# cpt-2 (Calponin-homology (CH) domain-containing protein), Caenorhabditis elegans [G5ECS9]

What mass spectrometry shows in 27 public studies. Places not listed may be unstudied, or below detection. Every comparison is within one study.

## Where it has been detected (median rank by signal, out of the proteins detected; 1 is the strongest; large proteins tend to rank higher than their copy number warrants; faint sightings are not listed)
* intestine	#260 of 2100 (1 study)
* whole animal	#550 of 4700 (4 studies, 530 to 890)
* young adult	#580 of 4900 (3 studies, 200 to 640)
* dauer larva	#500 of 3100 (1 study)
* whole organism	#590 of 4100 (6 studies, 370 to 760)
* whole body	#880 of 4900 (6 studies, 270 to 1600)
* larva	#740 of 3300 (1 study)
* adult worm	#600 of 2100 (1 study)
* gonad	#900 of 2500 (1 study)
* whole worm	#710 of 1400 (1 study)
* L4 larva	#870 of 1700 (1 study)
* embryo	#1100 of 1900 (1 study)

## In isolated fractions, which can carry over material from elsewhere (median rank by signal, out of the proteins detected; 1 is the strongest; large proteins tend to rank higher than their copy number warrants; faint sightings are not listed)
* whole-animal lysate, insoluble fraction	#340 of 2700 (1 study)
* whole animal, insoluble fraction	#440 of 3900 (1 study)
* whole-animal lysate, soluble fraction	#800 of 4000 (1 study)
* whole animal, polysomes	#860 of 2900 (1 study)

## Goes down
* L3 larvae (exiting dauer) vs dauer larvae, in whole daf-2(e1370) mutant Caenorhabditis elegans larvae: 1.9-fold (n=3)
* day 6 vs day 0, wild type, in insoluble protein aggregates from Caenorhabditis elegans: 1.6-fold (n=3)
* added Sip1 vs no added chaperone, in insoluble fraction of lysate from non-synchronized hsp-17 deletion Caenorhabditis elegans heated at 37 °C: 1.5-fold (n=4)
* day 5 vs day 1 of adulthood, wild type, in whole adult C. elegans worms: 1.6-fold (n=4)
* day 15 vs day 1 of adulthood, wild type, in whole adult C. elegans worms: 1.7-fold (n=4)
* tif-1A RNAi vs control RNAi at adult day 12, in whole adult Caenorhabditis elegans worms fed E. coli HT115: 1.8-fold (n=5)
* vhl-1(ok161) mutant vs wild type, in young adult Caenorhabditis elegans worms: 1.6-fold (n=3)

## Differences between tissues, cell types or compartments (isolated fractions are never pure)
* gonad vs intestine, single-worm tissue, in Caenorhabditis elegans: 8.7-fold lower (n=6)
* gonad vs intestine, tissue pooled from five worms, in Caenorhabditis elegans: 8.4-fold lower (n=4)
* gonad vs intestine, in Caenorhabditis elegans: 13-fold lower (n=3)